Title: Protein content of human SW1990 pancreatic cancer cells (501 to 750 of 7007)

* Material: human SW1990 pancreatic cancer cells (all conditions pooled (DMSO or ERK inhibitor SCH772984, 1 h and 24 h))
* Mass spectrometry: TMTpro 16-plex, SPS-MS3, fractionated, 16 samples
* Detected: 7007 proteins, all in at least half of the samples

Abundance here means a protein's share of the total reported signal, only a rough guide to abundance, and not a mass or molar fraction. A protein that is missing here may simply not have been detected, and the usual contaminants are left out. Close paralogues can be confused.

* PSMD11 – 26S proteasome non-ATPase regulatory subunit 11 [O00231]	0.038%
* DPYSL3 – Dihydropyrimidinase-related protein 3 [Q14195]	0.038%
* CALD1 – Caldesmon [Q05682]	0.038%
* HNRNPF – Heterogeneous nuclear ribonucleoprotein F [P52597]	0.038%
* CCAR2 – Cell cycle and apoptosis regulator protein 2 [Q8N163]	0.038%
* COTL1 – Coactosin-like protein [Q14019]	0.038%
* EIF4G2 – Eukaryotic translation initiation factor 4 gamma 2 [P78344]	0.038%
* CRIP2 – Cysteine-rich protein 2 [P52943]	0.038%
* FLII – Protein flightless-1 homolog [Q13045]	0.038%
* CAPG – Macrophage-capping protein [P40121]	0.038%
* HSD17B10 – 3-hydroxyacyl-CoA dehydrogenase type-2 [Q99714]	0.038%
* UBA6 – Ubiquitin-like modifier-activating enzyme 6 [A0AVT1]	0.038%
* PSMC4 – 26S proteasome regulatory subunit 6B [P43686]	0.037%
* JPT1 – Jupiter microtubule associated homolog 1 [Q9UK76]	0.037%
* UGDH – UDP-glucose 6-dehydrogenase [O60701]	0.037%
* AKR1A1 – Aldo-keto reductase family 1 member A1 [P14550]	0.037%
* DHRS9 – Dehydrogenase/reductase SDR family member 9 [Q9BPW9]	0.037%
* YARS1 – Tyrosine--tRNA ligase, cytoplasmic [P54577]	0.037%
* EHD4 – EH domain-containing protein 4 [Q9H223]	0.037%
* EIF3L – Eukaryotic translation initiation factor 3 subunit L [Q9Y262]	0.037%
* PSAP – Prosaposin [P07602]	0.037%
* ADAR – Double-stranded RNA-specific adenosine deaminase [P55265]	0.037%
* TMED10 – Transmembrane emp24 domain-containing protein 10 [P49755]	0.037%
* ALDH3A1 – Aldehyde dehydrogenase, dimeric NADP-preferring [P30838]	0.037%
* TCP1 – T-complex protein 1 subunit alpha [P17987]	0.037%
* MCM3 – DNA replication licensing factor MCM3 [P25205]	0.037%
* INF2 – Inverted formin-2 [Q27J81]	0.037%
* TNKS1BP1 – 182 kDa tankyrase-1-binding protein [Q9C0C2]	0.037%
* SCEL – Sciellin [O95171]	0.037%
* PCMT1 – Protein-L-isoaspartate(D-aspartate) O-methyltransferase [P22061]	0.036%
* MSH6 – DNA mismatch repair protein Msh6 [P52701]	0.036%
* ZYX – Zyxin [Q15942]	0.036%
* ADSS2 – Adenylosuccinate synthetase isozyme 2 [P30520]	0.036%
* SSB – Lupus La protein [P05455]	0.036%
* SAR1A – Small COPII coat GTPase SAR1A [Q9NR31]	0.036%
* HNRNPA3 – Heterogeneous nuclear ribonucleoprotein A3 [P51991]	0.036%
* ARCN1 – Coatomer subunit delta [P48444]	0.036%
* HARS1 – Histidine--tRNA ligase, cytoplasmic [P12081]	0.036%
* VPS35 – Vacuolar protein sorting-associated protein 35 [Q96QK1]	0.036%
* ATOX1 – Copper transport protein ATOX1 [O00244]	0.036%
* LIMA1 – LIM domain and actin-binding protein 1 [Q9UHB6]	0.036%
* BZW1 – eIF5-mimic protein 2 [Q7L1Q6]	0.036%
* ACIN1 – Apoptotic chromatin condensation inducer in the nucleus [Q9UKV3]	0.036%
* RPS18 – Small ribosomal subunit protein uS13 [P62269]	0.036%
* DHX15 – ATP-dependent RNA helicase DHX15 [O43143]	0.035%
* CHORDC1 – Cysteine and histidine-rich domain-containing protein 1 [Q9UHD1]	0.035%
* CSDE1 – Cold shock domain-containing protein E1 [O75534]	0.035%
* APMAP – Adipocyte plasma membrane-associated protein [Q9HDC9]	0.035%
* NAMPT – Nicotinamide phosphoribosyltransferase [P43490]	0.035%
* EIF4B – Eukaryotic translation initiation factor 4B [P23588]	0.035%
* ANXA11 – Annexin A11 [P50995]	0.035%
* LAMB3 – Laminin subunit beta-3 [Q13751]	0.035%
* TPM1 – Tropomyosin alpha-1 chain [P09493]	0.035%
* SRP54 – Signal recognition particle subunit SRP54 [P61011]	0.035%
* ANLN – Anillin [Q9NQW6]	0.035%
* SRRT – Serrate RNA effector molecule homolog [Q9BXP5]	0.035%
* ACO2 – Aconitate hydratase, mitochondrial [Q99798]	0.035%
* SUGT1 – Protein SGT1 homolog [Q9Y2Z0]	0.035%
* DLST – Dihydrolipoyllysine-residue succinyltransferase component of 2-oxoglutarate dehydrogenase complex, mitochondrial [P36957]	0.035%
* SUCLA2 – Succinate--CoA ligase [ADP-forming] subunit beta, mitochondrial [Q9P2R7]	0.035%
* DEK – Protein DEK [P35659]	0.035%
* NCAPD2 – Condensin complex subunit 1 [Q15021]	0.035%
* SAMD9 – Sterile alpha motif domain-containing protein 9 [Q5K651]	0.035%
* GOT1 – Aspartate aminotransferase, cytoplasmic [P17174]	0.035%
* SNRPB/SNRPN – Small nuclear ribonucleoprotein-associated proteins B and B' [P14678]	0.035%
* GOLGB1 – Golgin subfamily B member 1 [Q14789]	0.035%
* DPP3 – Dipeptidyl peptidase 3 [Q9NY33]	0.034%
* LTA4H – Leukotriene A-4 hydrolase [P09960]	0.034%
* PDLIM5 – PDZ and LIM domain protein 5 [Q96HC4]	0.034%
* EEA1 – Early endosome antigen 1 [Q15075]	0.034%
* PSMA5 – Proteasome subunit alpha type-5 [P28066]	0.034%
* CORO1B – Coronin-1B [Q9BR76]	0.034%
* TAF15 – TATA-binding protein-associated factor 2N [Q92804]	0.034%
* EFTUD2 – 116 kDa U5 small nuclear ribonucleoprotein component [Q15029]	0.034%
* TOMM70 – Mitochondrial import receptor subunit TOM70 [O94826]	0.034%
* RAB2A – Ras-related protein Rab-2A [P61019]	0.034%
* FAM120A – Constitutive coactivator of PPAR-gamma-like protein 1 [Q9NZB2]	0.034%
* TOP2A – DNA topoisomerase 2-alpha [P11388]	0.033%
* RAC1/RAC3 – Ras-related C3 botulinum toxin substrate 1 [P63000]	0.033%
* GSTM3 – Glutathione S-transferase Mu 3 [P21266]	0.033%
* HADHB – Trifunctional enzyme subunit beta, mitochondrial [P55084]	0.033%
* PGM1 – Phosphoglucomutase-1 [P36871]	0.033%
* ETF1 – Eukaryotic peptide chain release factor subunit 1 [P62495]	0.033%
* SLC3A2 – Amino acid transporter heavy chain SLC3A2 [P08195]	0.033%
* HUWE1 – E3 ubiquitin-protein ligase HUWE1 [Q7Z6Z7]	0.033%
* LGALS3BP – Galectin-3-binding protein [Q08380]	0.033%
* PPP1CA – Serine/threonine-protein phosphatase PP1-alpha catalytic subunit [P62136]	0.033%
* NOP56 – Nucleolar protein 56 [O00567]	0.032%
* UTRN – Utrophin [P46939]	0.032%
* NAA15 – N-alpha-acetyltransferase 15, NatA auxiliary subunit [Q9BXJ9]	0.032%
* RPL9 – Large ribosomal subunit protein uL6 [P32969]	0.032%
* LGALS3 – Galectin-3 [P17931]	0.032%
* TOP1 – DNA topoisomerase 1 [P11387]	0.032%
* PUF60 – Poly(U)-binding-splicing factor PUF60 [Q9UHX1]	0.032%
* NT5E – 5'-nucleotidase [P21589]	0.032%
* RPS11 – Small ribosomal subunit protein uS17 [P62280]	0.032%
* SRP72 – Signal recognition particle subunit SRP72 [O76094]	0.032%
* ELAVL1 – ELAV-like protein 1 [Q15717]	0.032%
* CD44 – CD44 antigen [P16070]	0.031%
* CALB2 – Calretinin [P22676]	0.031%
* MCM6 – DNA replication licensing factor MCM6 [Q14566]	0.031%
* EIF4A3 – Eukaryotic initiation factor 4A-III [P38919]	0.031%
* TUBA1A/TUBA3D/TUBA3C/… – Tubulin alpha-1A chain [Q71U36]	0.031%
* RPS27L – Ribosomal protein eS27-like [Q71UM5]	0.031%
* SRI – Sorcin [P30626]	0.031%
* USO1 – General vesicular transport factor p115 [O60763]	0.031%
* PSMB3 – Proteasome subunit beta type-3 [P49720]	0.031%
* AHSA1 – Activator of 90 kDa heat shock protein ATPase homolog 1 [O95433]	0.031%
* FUBP1 – Far upstream element-binding protein 1 [Q96AE4]	0.031%
* YWHAQ – 14-3-3 protein theta [P27348]	0.031%
* YWHAH – 14-3-3 protein eta [Q04917]	0.031%
* PRPF40A – Pre-mRNA-processing factor 40 homolog A [O75400]	0.031%
* NSUN2 – RNA cytosine C(5)-methyltransferase NSUN2 [Q08J23]	0.031%
* ACOT9 – Acyl-coenzyme A thioesterase 9, mitochondrial [Q9Y305]	0.031%
* NES – Nestin [P48681]	0.031%
* USP10 – Ubiquitin carboxyl-terminal hydrolase 10 [Q14694]	0.031%
* PAK2 – Serine/threonine-protein kinase PAK 2 [Q13177]	0.031%
* CORO1C – Coronin-1C [Q9ULV4]	0.031%
* HCFC1 – Host cell factor 1 [P51610]	0.031%
* PSMD6 – 26S proteasome non-ATPase regulatory subunit 6 [Q15008]	0.03%
* ATXN10 – Ataxin-10 [Q9UBB4]	0.03%
* NAP1L4 – Nucleosome assembly protein 1-like 4 [Q99733]	0.03%
* NOP58 – Nucleolar protein 58 [Q9Y2X3]	0.03%
* SON – Protein SON [P18583]	0.03%
* IPO9 – Importin-9 [Q96P70]	0.03%
* DDX6 – Probable ATP-dependent RNA helicase DDX6 [P26196]	0.03%
* IPO4 – Importin-4 [Q8TEX9]	0.03%
* RPL19 – Large ribosomal subunit protein eL19 [P84098]	0.03%
* CD2AP – CD2-associated protein [Q9Y5K6]	0.03%
* PSMA7 – Proteasome subunit alpha type-7 [O14818]	0.03%
* CDC5L – Cell division cycle 5-like protein [Q99459]	0.03%
* RTN4 – Reticulon-4 [Q9NQC3]	0.03%
* LRRC59 – Leucine-rich repeat-containing protein 59 [Q96AG4]	0.03%
* TRIP11 – Thyroid receptor-interacting protein 11 [Q15643]	0.03%
* CDK1 – Cyclin-dependent kinase 1 [P06493]	0.03%
* UBE2C – Ubiquitin-conjugating enzyme E2 C [O00762]	0.029%
* TPX2 – Targeting protein for Xklp2 [Q9ULW0]	0.029%
* ALCAM – CD166 antigen [Q13740]	0.029%
* NME1 – Nucleoside diphosphate kinase A [P15531]	0.029%
* RPL10 – Large ribosomal subunit protein uL16 [P27635]	0.029%
* MYO18A – Unconventional myosin-XVIIIa [Q92614]	0.029%
* CTNND1 – Catenin delta-1 [O60716]	0.029%
* ANP32E – Acidic leucine-rich nuclear phosphoprotein 32 family member E [Q9BTT0]	0.029%
* MIF – Macrophage migration inhibitory factor [P14174]	0.029%
* UFM1 – Ubiquitin-fold modifier 1 [P61960]	0.029%
* KPNA4 – Importin subunit alpha-3 [O00629]	0.029%
* RPL15 – Large ribosomal subunit protein eL15 [P61313]	0.029%
* HNRNPAB – Heterogeneous nuclear ribonucleoprotein A/B [Q99729]	0.029%
* TMED9 – Transmembrane emp24 domain-containing protein 9 [Q9BVK6]	0.029%
* UBE2N/UBE2NL – Ubiquitin-conjugating enzyme E2 N [P61088]	0.029%
* RRM1 – Ribonucleoside-diphosphate reductase large subunit [P23921]	0.029%
* VDAC3 – Non-selective voltage-gated ion channel VDAC3 [Q9Y277]	0.029%
* GLO1 – Lactoylglutathione lyase [Q04760]	0.029%
* RTCB – RNA-splicing ligase RtcB homolog [Q9Y3I0]	0.029%
* NOLC1 – Nucleolar and coiled-body phosphoprotein 1 [Q14978]	0.029%
* ERO1A – ERO1-like protein alpha [Q96HE7]	0.029%
* HK2 – Hexokinase-2 [P52789]	0.029%
* DNAJA2 – DnaJ homolog subfamily A member 2 [O60884]	0.029%
* HMGB3 – High mobility group protein B3 [O15347]	0.029%
* PRRC2A – Protein PRRC2A [P48634]	0.029%
* RPS23 – Small ribosomal subunit protein uS12 [P62266]	0.029%
* CHD4 – Chromodomain-helicase-DNA-binding protein 4 [Q14839]	0.028%
* MAPRE1 – Microtubule-associated protein RP/EB family member 1 [Q15691]	0.028%
* RSU1 – Ras suppressor protein 1 [Q15404]	0.028%
* BUB3 – Mitotic checkpoint protein BUB3 [O43684]	0.028%
* DNMT1 – DNA (cytosine-5)-methyltransferase 1 [P26358]	0.028%
* SDHA – Succinate dehydrogenase [ubiquinone] flavoprotein subunit, mitochondrial [P31040]	0.028%
* PTGES3 – Prostaglandin E synthase 3 [Q15185]	0.028%
* USP14 – Ubiquitin carboxyl-terminal hydrolase 14 [P54578]	0.028%
* RCC1 – Regulator of chromosome condensation [P18754]	0.028%
* SPTBN2 – Spectrin beta chain, non-erythrocytic 2 [O15020]	0.028%
* SRP68 – Signal recognition particle subunit SRP68 [Q9UHB9]	0.028%
* IDE – Insulin-degrading enzyme [P14735]	0.028%
* PLXNB2 – Plexin-B2 [O15031]	0.028%
* ARHGDIB – Rho GDP-dissociation inhibitor 2 [P52566]	0.028%
* IPO7 – Importin-7 [O95373]	0.028%
* XPO5 – Exportin-5 [Q9HAV4]	0.027%
* NASP – Nuclear autoantigenic sperm protein [P49321]	0.027%
* CSTB – Cystatin-B [P04080]	0.027%
* PDLIM7 – PDZ and LIM domain protein 7 [Q9NR12]	0.027%
* DNAJB1 – DnaJ homolog subfamily B member 1 [P25685]	0.027%
* NNT – NAD(P) transhydrogenase, mitochondrial [Q13423]	0.027%
* SET – Protein SET [Q01105]	0.027%
* FERMT2 – Fermitin family homolog 2 [Q96AC1]	0.027%
* EIF3D – Eukaryotic translation initiation factor 3 subunit D [O15371]	0.027%
* DKC1 – H/ACA ribonucleoprotein complex subunit DKC1 [O60832]	0.027%
* PRPF19 – Pre-mRNA-processing factor 19 [Q9UMS4]	0.027%
* SH3BGRL3 – SH3 domain-binding glutamic acid-rich-like protein 3 [Q9H299]	0.027%
* GRPEL1 – GrpE protein homolog 1, mitochondrial [Q9HAV7]	0.027%
* OTUB1 – Ubiquitin thioesterase OTUB1 [Q96FW1]	0.027%
* AKR1B1 – Aldo-keto reductase family 1 member B1 [P15121]	0.027%
* LAMA3 – Laminin subunit alpha-3 [Q16787]	0.027%
* MYBBP1A – Myb-binding protein 1A [Q9BQG0]	0.027%
* BLVRB – Flavin reductase (NADPH) [P30043]	0.027%
* NAPA – Alpha-soluble NSF attachment protein [P54920]	0.027%
* RBM39 – RNA-binding protein 39 [Q14498]	0.027%
* EIF3E – Eukaryotic translation initiation factor 3 subunit E [P60228]	0.026%
* RNH1 – Ribonuclease inhibitor [P13489]	0.026%
* SRRM2 – Serine/arginine repetitive matrix protein 2 [Q9UQ35]	0.026%
* CUL4B – Cullin-4B [Q13620]	0.026%
* PNN – Pinin [Q9H307]	0.026%
* SERPINB6 – Serpin B6 [P35237]	0.026%
* SMC3 – Structural maintenance of chromosomes protein 3 [Q9UQE7]	0.026%
* PSMD12 – 26S proteasome non-ATPase regulatory subunit 12 [O00232]	0.026%
* AP3B1 – AP-3 complex subunit beta-1 [O00203]	0.026%
* TNC – Tenascin [P24821]	0.026%
* CAVIN2 – Caveolae-associated protein 2 [O95810]	0.026%
* TJP1 – Tight junction protein 1 [Q07157]	0.026%
* CD59 – CD59 glycoprotein [P13987]	0.026%
* HM13 – Signal peptide peptidase [Q8TCT9]	0.026%
* RPL6 – Large ribosomal subunit protein eL6 [Q02878]	0.026%
* SAFB – Scaffold attachment factor B1 [Q15424]	0.026%
* PPP1R12A – Protein phosphatase 1 regulatory subunit 12A [O14974]	0.026%
* RPS19 – Small ribosomal subunit protein eS19 [P39019]	0.026%
* LAD1 – Ladinin-1 [O00515]	0.026%
* ERP29 – Endoplasmic reticulum resident protein 29 [P30040]	0.026%
* ADRM1 – Proteasomal ubiquitin receptor ADRM1 [Q16186]	0.026%
* ARHGAP1 – Rho GTPase-activating protein 1 [Q07960]	0.026%
* SRSF7 – Serine/arginine-rich splicing factor 7 [Q16629]	0.026%
* GRHPR – Glyoxylate reductase/hydroxypyruvate reductase [Q9UBQ7]	0.025%
* SEC24C – Protein transport protein Sec24C [P53992]	0.025%
* NIT2 – Omega-amidase NIT2 [Q9NQR4]	0.025%
* SERPINB9 – Serpin B9 [P50453]	0.025%
* IGF2BP2 – Insulin-like growth factor 2 mRNA-binding protein 2 [Q9Y6M1]	0.025%
* PFKL – ATP-dependent 6-phosphofructokinase, liver type [P17858]	0.025%
* SMC1A – Structural maintenance of chromosomes protein 1A [Q14683]	0.025%
* PTMA – Prothymosin alpha [P06454]	0.025%
* MCM2 – DNA replication licensing factor MCM2 [P49736]	0.025%
* APEH – Acylamino-acid-releasing enzyme [P13798]	0.025%
* H1-4 – Histone H1.4 [P10412]	0.025%
* HK1 – Hexokinase-1 [P19367]	0.025%
* GNAI2 – Guanine nucleotide-binding protein G(i) subunit alpha-2 [P04899]	0.025%
* NAT10 – RNA cytidine acetyltransferase [Q9H0A0]	0.025%
* DDX18 – ATP-dependent RNA helicase DDX18 [Q9NVP1]	0.025%
* RPL13A – Large ribosomal subunit protein uL13 [P40429]	0.025%
* DDAH2 – Putative hydrolase DDAH2 [O95865]	0.025%
* EVPL – Envoplakin [Q92817]	0.025%
* PNPT1 – Polyribonucleotide nucleotidyltransferase 1, mitochondrial [Q8TCS8]	0.025%
* CEP170 – Centrosomal protein of 170 kDa [Q5SW79]	0.025%
* UNC13D – Protein unc-13 homolog D [Q70J99]	0.025%
* AGPS – Alkyldihydroxyacetonephosphate synthase, peroxisomal [O00116]	0.025%
* PDXDC1 – Pyridoxal-dependent decarboxylase domain-containing protein 1 [Q6P996]	0.025%
* CCDC47 – PAT complex subunit CCDC47 [Q96A33]	0.025%
* TRIO – Triple functional domain protein [O75962]	0.025%
* IDH3A – Isocitrate dehydrogenase [NAD] subunit alpha, mitochondrial [P50213]	0.025%
* LETM1 – Mitochondrial proton/calcium exchanger protein [O95202]	0.025%
* CPNE1 – Copine-1 [Q99829]	0.025%
* SNRNP70 – U1 small nuclear ribonucleoprotein 70 kDa [P08621]	0.025%
* MTREX – Exosome RNA helicase MTR4 [P42285]	0.025%
* KATNAL2 – Katanin p60 ATPase-containing subunit A-like 2 [Q8IYT4]	0.025%